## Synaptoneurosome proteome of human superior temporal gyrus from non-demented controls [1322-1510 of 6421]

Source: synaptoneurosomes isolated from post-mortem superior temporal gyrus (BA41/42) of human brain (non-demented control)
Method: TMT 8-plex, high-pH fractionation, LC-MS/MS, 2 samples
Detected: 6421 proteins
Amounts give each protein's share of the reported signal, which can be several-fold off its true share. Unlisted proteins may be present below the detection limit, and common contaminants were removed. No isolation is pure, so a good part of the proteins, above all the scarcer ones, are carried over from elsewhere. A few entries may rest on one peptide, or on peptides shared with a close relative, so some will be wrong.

ACTR10 (Actin-related protein 10): 0.018%, annotated in: cytoplasm and cytoskeleton; CYB5B (Cytochrome b5 type B): 0.018%, annotated in: mitochondrion; RANGAP1 (Ran GTPase-activating protein 1): 0.018%, annotated in: cytoplasm and nucleus; RAP1A (Ras-related protein Rap-1A): 0.018%, annotated in: cell membrane and cytoplasm; ANXA4 (Annexin A4): 0.018%, annotated in: zymogen granule membrane; PLCD1 (1-phosphatidylinositol 4,5-bisphosphate phosphodiesterase delta-1): 0.018%; ATXN10 (Ataxin-10): 0.018%, annotated in: cytoplasm and perinuclear region; CHL1 (Neural cell adhesion molecule L1-like protein): 0.018%, annotated in: cell membrane and secreted; VTA1 (Vacuolar protein sorting-associated protein VTA1 homolog): 0.018%, annotated in: cytoplasm and endosome membrane; SLC32A1 (Vesicular inhibitory amino acid transporter): 0.018%, annotated in: cytoplasmic vesicle membrane and presynapse; TOLLIP (Toll-interacting protein): 0.018%, annotated in: cytoplasm and endosome; PLAA (Phospholipase A-2-activating protein): 0.018%, annotated in: nucleus and cytoplasm; DGKZ (Diacylglycerol kinase zeta): 0.018%, annotated in: nucleus and cytoplasm; TAX1BP1 (Tax1-binding protein 1): 0.018%, annotated in: cytoplasm and mitochondrion; VPS8 (Vacuolar protein sorting-associated protein 8 homolog): 0.018%, annotated in: early endosome; RAB2A (Ras-related protein Rab-2A): 0.018%, annotated in: endoplasmic reticulum and melanosome; PSMB7 (Proteasome subunit beta type-7): 0.018%, annotated in: cytoplasm and nucleus; XPNPEP1 (Xaa-Pro aminopeptidase 1): 0.018%, annotated in: cytoplasm and cytosol; CA2 (Carbonic anhydrase 2): 0.018%, annotated in: cytoplasm and cell membrane; ARL8B (ADP-ribosylation factor-like protein 8B): 0.018%, annotated in: late endosome membrane and lysosome; NEDD4L (E3 ubiquitin-protein ligase NEDD4-like): 0.018%, annotated in: cytoplasm and Golgi; RRBP1 (Ribosome-binding protein 1): 0.018%, annotated in: endoplasmic reticulum.
MARCKSL1 (MARCKS-related protein): 0.018%, annotated in: cytoplasm and cytoskeleton; CRKL (Crk-like protein): 0.018%; MTCH2 (Mitochondrial carrier homolog 2): 0.018%, annotated in: mitochondrion; SHC3 (SHC-transforming protein 3): 0.018%; PTPRN2 (Receptor-type tyrosine-protein phosphatase N2): 0.018%, annotated in: cytoplasmic vesicle and secretory vesicle membrane; CORO7 (Coronin-7): 0.018%, annotated in: Golgi and cytoplasmic vesicle; JAKMIP3 (Janus kinase and microtubule-interacting protein 3): 0.018%, annotated in: Golgi; GRM3 (Metabotropic glutamate receptor 3): 0.018%, annotated in: cell membrane; UBXN6 (UBX domain-containing protein 6): 0.018%, annotated in: cytoplasm and cytosol; GCLC (Glutamate--cysteine ligase catalytic subunit): 0.018%; MAT2A (S-adenosylmethionine synthase isoform type-2): 0.018%; INPP5A (Inositol polyphosphate-5-phosphatase A): 0.018%, annotated in: cell membrane and cell projection; LRPAP1 (Alpha-2-macroglobulin receptor-associated protein): 0.018%, annotated in: rough endoplasmic reticulum lumen and endoplasmic reticulum; GABARAPL2 (Gamma-aminobutyric acid receptor-associated protein-like 2): 0.018%, annotated in: cytoplasmic vesicle and autophagosome; CPNE4 (Copine-4): 0.018%; WDR41 (WD repeat-containing protein 41): 0.018%, annotated in: cytoplasm; VPS16 (Vacuolar protein sorting-associated protein 16 homolog): 0.018%, annotated in: late endosome membrane and lysosome; FXYD6 (FXYD domain-containing ion transport regulator 6): 0.018%, annotated in: cell membrane; HARS1 (Histidine--tRNA ligase, cytoplasmic): 0.018%, annotated in: cytoplasm; RELCH (RAB11-binding protein RELCH): 0.018%, annotated in: recycling endosome and Golgi; HEBP1 (Heme-binding protein 1): 0.018%, annotated in: cytoplasm; CDH13 (Cadherin-13): 0.018%, annotated in: cell membrane and cytoplasm.
KCTD16 (BTB/POZ domain-containing protein KCTD16): 0.018%, annotated in: presynaptic cell membrane and postsynaptic cell membrane; ECHDC1 (Ethylmalonyl-CoA decarboxylase): 0.018%, annotated in: cytoplasm and cytosol; MON2 (Protein MON2 homolog): 0.018%, annotated in: early endosome membrane; HERC4 (Probable E3 ubiquitin-protein ligase HERC4): 0.018%, annotated in: cytoplasm and cytosol; TMEM30A (Cell cycle control protein 50A): 0.018%, annotated in: membrane and cell membrane; RB1CC1 (RB1-inducible coiled-coil protein 1): 0.018%, annotated in: nucleus and cytoplasm; PDXP (Chronophin): 0.018%, annotated in: cytoplasm and cytosol; B2R8E4 (cDNA, FLJ93859, highly similar to Homo sapiens protein phosphatase 1A (formerly 2C), magnesium-dependent, alpha isoform (PPM1A), mRNA): 0.018%; STX12 (Syntaxin-12): 0.018%, annotated in: endosome membrane and Golgi; RPL34 (Large ribosomal subunit protein eL34): 0.018%, annotated in: cytoplasm and cytosol; ACAN (Aggrecan core protein): 0.018%, annotated in: secreted and extracellular space; TIMM50 (Mitochondrial import inner membrane translocase subunit TIM50): 0.018%, annotated in: mitochondrion and nucleus; BLTP1 (Bridge-like lipid transfer protein family member 1): 0.018%, annotated in: cell membrane and endoplasmic reticulum; PCYOX1 (Prenylcysteine oxidase 1): 0.018%, annotated in: lysosome; PGP (Glycerol-3-phosphate phosphatase): 0.018%; PNPLA8 (Calcium-independent phospholipase A2-gamma): 0.018%, annotated in: endoplasmic reticulum and mitochondrion; SHANK1 (SH3 and multiple ankyrin repeat domains protein 1): 0.018%, annotated in: cytoplasm and postsynaptic density; RALGAPA1 (Ral GTPase-activating protein subunit alpha-1): 0.018%, annotated in: cytoplasm and nucleus; CDH2 (Cadherin-2): 0.018%, annotated in: cell membrane and sarcolemma; PRKAA1 (5'-AMP-activated protein kinase catalytic subunit alpha-1): 0.018%, annotated in: cytoplasm and nucleus; OSBPL8 (Oxysterol-binding protein-related protein 8): 0.018%, annotated in: endoplasmic reticulum and nucleus; ABCA2 (ATP-binding cassette sub-family A member 2): 0.018%, annotated in: endosome membrane and lysosome.
BRSK2 (Serine/threonine-protein kinase BRSK2): 0.018%, annotated in: cytoplasm and cytoskeleton; DIAPH1 (Protein diaphanous homolog 1): 0.018%, annotated in: cell membrane and cell projection; RPL7 (Large ribosomal subunit protein uL30): 0.018%, annotated in: cytoplasm; SLC2A3 (Solute carrier family 2, facilitated glucose transporter member 3): 0.018%, annotated in: cell membrane and perikaryon; RAB3C (Ras-related protein Rab-3C): 0.017%, annotated in: cell membrane; SNX4 (Sorting nexin-4): 0.017%, annotated in: early endosome membrane; WBP2 (WW domain-binding protein 2): 0.017%, annotated in: cytoplasm and nucleus; C1QBP (Complement component 1 Q subcomponent-binding protein, mitochondrial): 0.017%, annotated in: mitochondrion and nucleus; PTPA (Serine/threonine-protein phosphatase 2A activator): 0.017%, annotated in: cytoplasm and nucleus; VPS29 (Vacuolar protein sorting-associated protein 29): 0.017%, annotated in: cytoplasm and membrane; TSC22D1 (TSC22 domain family protein 1): 0.017%, annotated in: cytoplasm and nucleus; HSPB1 (Heat shock protein beta-1): 0.017%, annotated in: cytoplasm and nucleus; ARHGAP44 (Rho GTPase-activating protein 44): 0.017%, annotated in: cell projection and dendritic spine; FYN (Tyrosine-protein kinase Fyn): 0.017%, annotated in: cytoplasm and nucleus; EIF2S3/EIF2S3B (Eukaryotic translation initiation factor 2 subunit 3): 0.017%, annotated in: cytoplasm and cytosol; PCSK1 (Neuroendocrine convertase 1): 0.017%, annotated in: cytoplasmic vesicle and secretory vesicle; STAT1 (Signal transducer and activator of transcription 1-alpha/beta): 0.017%, annotated in: cytoplasm and nucleus; GDAP1L1 (Ganglioside-induced differentiation-associated protein 1-like 1): 0.017%; SLC6A1 (Sodium- and chloride-dependent GABA transporter 1): 0.017%, annotated in: cell membrane and presynapse; TXNRD2 (TXNRD2 protein): 0.017%; NEO1 (Neogenin): 0.017%, annotated in: cell membrane; ABLIM1 (Actin-binding LIM protein 1): 0.017%, annotated in: cytoplasm and cytoskeleton.
SARS2 (Serine--tRNA ligase, mitochondrial): 0.017%, annotated in: mitochondrion; GRB2 (Growth factor receptor-bound protein 2): 0.017%, annotated in: nucleus and cytoplasm; CACNA1B (Voltage-dependent N-type calcium channel subunit alpha-1B): 0.017%, annotated in: membrane; FAM81A (Protein FAM81A): 0.017%, annotated in: postsynaptic density and cytoplasm; CUL4B (Cullin-4B): 0.017%, annotated in: cytoplasm and nucleus; ECPAS (Proteasome adapter and scaffold protein ECM29): 0.017%, annotated in: endoplasmic reticulum and endosome; PDPK1 (3-phosphoinositide-dependent protein kinase 1): 0.017%, annotated in: cytoplasm and nucleus; SORT1 (Sortilin): 0.017%, annotated in: Golgi and endosome membrane; DIRAS2 (GTP-binding protein Di-Ras2): 0.017%, annotated in: cell membrane; NDUFAF4 (NADH dehydrogenase [ubiquinone] 1 alpha subcomplex assembly factor 4): 0.017%, annotated in: mitochondrion and membrane; PMPCB (Mitochondrial-processing peptidase subunit beta): 0.017%, annotated in: mitochondrion; CLINT1 (Clathrin interactor 1): 0.017%, annotated in: cytoplasm and perinuclear region; PMP2 (Myelin P2 protein): 0.017%, annotated in: cytoplasm; GRK2 (Beta-adrenergic receptor kinase 1): 0.017%, annotated in: cytoplasm and cell membrane; KHSRP (Far upstream element-binding protein 2): 0.017%, annotated in: nucleus and cytoplasm; ARHGAP32 (Rho GTPase-activating protein 32): 0.017%, annotated in: postsynaptic density and cell projection; KCND3 (A-type voltage-gated potassium channel KCND3): 0.017%, annotated in: cell membrane and sarcolemma; CCNY (Cyclin-Y): 0.017%, annotated in: cell membrane and nucleus; TRAPPC3 (Trafficking protein particle complex subunit 3): 0.017%, annotated in: Golgi and endoplasmic reticulum; PPP3CB (Serine/threonine-protein phosphatase 2B catalytic subunit beta isoform): 0.017%, annotated in: cytoplasm; MAP7D2 (MAP7 domain-containing protein 2): 0.017%, annotated in: cytoplasm and cytoskeleton; IST1 (IST1 homolog): 0.017%, annotated in: cytoplasmic vesicle and cytoplasm.
ESYT2 (Extended synaptotagmin-2): 0.017%, annotated in: cell membrane and endoplasmic reticulum; ARPC5L (Actin-related protein 2/3 complex subunit 5-like protein): 0.017%, annotated in: cytoplasm and cytoskeleton; RIMBP2 (RIMS-binding protein 2): 0.017%, annotated in: cell membrane and synapse; SRP68 (Signal recognition particle subunit SRP68): 0.017%, annotated in: cytoplasm and nucleus; PACSIN2 (Protein kinase C and casein kinase substrate in neurons protein 2): 0.017%, annotated in: cytoplasm and cytoskeleton; ARL2 (ADP-ribosylation factor-like protein 2): 0.017%, annotated in: mitochondrion and cytoplasm; SUCLG2 (Succinate--CoA ligase [GDP-forming] subunit beta, mitochondrial): 0.017%, annotated in: mitochondrion; ACSS1 (Acetyl-coenzyme A synthetase 2-like, mitochondrial): 0.017%, annotated in: mitochondrion; ARFGAP2 (ADP-ribosylation factor GTPase-activating protein 2): 0.017%, annotated in: cytoplasm and Golgi; HECW2 (E3 ubiquitin-protein ligase HECW2): 0.017%, annotated in: cytoplasm and cytoskeleton; GABRB2 (Gamma-aminobutyric acid receptor subunit beta-2): 0.017%, annotated in: postsynaptic cell membrane and cell membrane; CA1 (Carbonic anhydrase 1): 0.017%, annotated in: cytoplasm; HNRNPD (Heterogeneous nuclear ribonucleoprotein D0): 0.017%, annotated in: nucleus and cytoplasm; VPS18 (Vacuolar protein sorting-associated protein 18 homolog): 0.017%, annotated in: late endosome membrane and lysosome; LGI3 (Leucine-rich repeat LGI family member 3): 0.017%, annotated in: secreted and cytoplasmic vesicle; CDH10 (Cadherin-10): 0.017%, annotated in: cell membrane; TRIM3 (Tripartite motif-containing protein 3): 0.017%, annotated in: cytoplasm and early endosome; TEX2 (Testis-expressed protein 2): 0.017%, annotated in: endoplasmic reticulum and nucleus; ABHD10 (Palmitoyl-protein thioesterase ABHD10, mitochondrial): 0.017%, annotated in: mitochondrion; BCAP29 (B-cell receptor-associated protein 29): 0.017%, annotated in: endoplasmic reticulum; CAPN2 (Calpain-2 catalytic subunit): 0.017%, annotated in: cytoplasm and cell membrane; EIF2S1 (Eukaryotic translation initiation factor 2 subunit 1): 0.017%, annotated in: cytoplasm and stress granule.
SAR1A (Small COPII coat GTPase SAR1A): 0.017%, annotated in: endoplasmic reticulum and Golgi; HSDL1 (Inactive hydroxysteroid dehydrogenase-like protein 1): 0.017%, annotated in: mitochondrion; NCK2 (Cytoplasmic protein NCK2): 0.017%, annotated in: cytoplasm and endoplasmic reticulum; PITHD1 (PITH domain-containing protein 1): 0.017%, annotated in: cytoplasm; EIF4G2 (Eukaryotic translation initiation factor 4 gamma 2): 0.017%; SESTD1 (SEC14 domain and spectrin repeat-containing protein 1): 0.017%; VPS35L (VPS35 endosomal protein-sorting factor-like): 0.017%, annotated in: membrane and endosome; PGAM5 (Serine/threonine-protein phosphatase PGAM5, mitochondrial): 0.017%, annotated in: mitochondrion; GMPS (GMP synthase [glutamine-hydrolyzing]): 0.017%, annotated in: cytoplasm and cytosol; DENND1A (DENN domain-containing protein 1A): 0.016%, annotated in: cytoplasmic vesicle and clathrin-coated vesicle membrane; MTX3 (Metaxin-3): 0.016%, annotated in: mitochondrion; SEMA4D (Semaphorin-4D): 0.016%, annotated in: cell membrane; COPS3 (COP9 signalosome complex subunit 3): 0.016%, annotated in: cytoplasm and nucleus; DOCK3 (Dedicator of cytokinesis protein 3): 0.016%, annotated in: cytoplasm; RAB27B (Ras-related protein Rab-27B): 0.016%, annotated in: membrane and late endosome; CAPZA1 (F-actin-capping protein subunit alpha-1): 0.016%, annotated in: cytoplasm and cytoskeleton; RPL24 (Large ribosomal subunit protein eL24): 0.016%, annotated in: cytoplasm; TMEM65 (Transmembrane protein 65): 0.016%, annotated in: cell membrane and mitochondrion; MCAM (Cell surface glycoprotein MUC18): 0.016%, annotated in: membrane; SRP72 (Signal recognition particle subunit SRP72): 0.016%, annotated in: cytoplasm and endoplasmic reticulum; ARPC4 (Actin-related protein 2/3 complex subunit 4): 0.016%, annotated in: cytoplasm and cytoskeleton; KARS1 (Lysine--tRNA ligase): 0.016%, annotated in: cytoplasm and cytosol.
MAPK3 (Mitogen-activated protein kinase 3): 0.016%, annotated in: cytoplasm and nucleus; EDIL3 (EGF-like repeat and discoidin I-like domain-containing protein 3): 0.016%, annotated in: secreted; OAT (Ornithine aminotransferase, mitochondrial): 0.016%, annotated in: mitochondrion; PRKRA (Interferon-inducible double-stranded RNA-dependent protein kinase activator A): 0.016%, annotated in: cytoplasm and perinuclear region; CHMP5 (Charged multivesicular body protein 5): 0.016%, annotated in: cytoplasm and cytosol; PPT1 (Palmitoyl-protein thioesterase 1): 0.016%, annotated in: lysosome and secreted; TMOD1 (Tropomodulin-1): 0.016%, annotated in: cytoplasm and cytoskeleton; EVI5L (EVI5-like protein): 0.016%; OLFM1 (Noelin): 0.016%, annotated in: secreted and synapse; RPL5 (Large ribosomal subunit protein uL18): 0.016%, annotated in: cytoplasm and nucleus; KIF3A (Kinesin-like protein KIF3A): 0.016%, annotated in: cytoplasm and cytoskeleton; ACSL1 (Long-chain-fatty-acid--CoA ligase 1): 0.016%, annotated in: mitochondrion and peroxisome; HNRNPC (Heterogeneous nuclear ribonucleoproteins C1/C2): 0.016%; PIK3C3 (Phosphatidylinositol 3-kinase catalytic subunit type 3): 0.016%, annotated in: midbody and late endosome; CACNB3 (Voltage-dependent L-type calcium channel subunit beta-3): 0.016%, annotated in: cytoplasm; CHP1 (Calcineurin B homologous protein 1): 0.016%, annotated in: nucleus and cytoplasm; ANKMY2 (Ankyrin repeat and MYND domain-containing protein 2): 0.016%, annotated in: cell projection and cilium; CAST (Calpastatin): 0.016%; PPIF (Peptidyl-prolyl cis-trans isomerase F, mitochondrial): 0.016%, annotated in: mitochondrion; HYCC2 (Hyccin 2): 0.016%, annotated in: cytoplasm and cytosol; TRAPPC8 (Trafficking protein particle complex subunit 8): 0.016%, annotated in: Golgi; EIF4G3 (Eukaryotic translation initiation factor 4 gamma 3): 0.016%.
DYRK1A (Dual specificity tyrosine-phosphorylation-regulated kinase 1A): 0.016%, annotated in: nucleus; CXADR (Coxsackievirus and adenovirus receptor): 0.016%, annotated in: cell membrane and basolateral cell membrane; TNPO1 (Transportin-1): 0.016%, annotated in: cytoplasm and nucleus; COPB1 (Coatomer subunit beta): 0.016%, annotated in: cytoplasm and Golgi; A2M/PZP (Alpha-2-macroglobulin): 0.016%, annotated in: secreted; HSD17B12 (Very-long-chain 3-oxoacyl-CoA reductase): 0.016%, annotated in: endoplasmic reticulum; CKAP4 (Cytoskeleton-associated protein 4): 0.016%, annotated in: endoplasmic reticulum and cell membrane; RPS4X (Small ribosomal subunit protein eS4, X isoform): 0.016%, annotated in: cytoplasm and nucleus; PDE4B (3',5'-cyclic-AMP phosphodiesterase 4B): 0.016%, annotated in: cytoplasm and cell membrane; DOCK5 (Dedicator of cytokinesis protein 5): 0.016%, annotated in: cytoplasm and cell membrane; DNAJC7 (DnaJ homolog subfamily C member 7): 0.016%, annotated in: cytoplasm and nucleus; ME2 (NAD-dependent malic enzyme, mitochondrial): 0.016%, annotated in: mitochondrion; LIN7A (Protein lin-7 homolog A): 0.016%, annotated in: cell membrane and basolateral cell membrane.